5574484 (Proteasome subunit beta), Aedes aegypti

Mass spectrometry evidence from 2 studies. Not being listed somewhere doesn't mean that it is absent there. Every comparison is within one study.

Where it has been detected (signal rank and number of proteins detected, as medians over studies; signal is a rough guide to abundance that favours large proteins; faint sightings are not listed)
embryo (Aedes aegypti with Wolbachia pipientis)	no. 270 of 1000 (1 study)
testis (Aedes aegypti with Wolbachia pipientis)	no. 530 of 2400 (1 study)
Aag-2 cells	no. 600 of 1400 (1 study)
Aag-2 cells (Aedes aegypti with Chikungunya virus)	no. 800 of 1300 (1 study)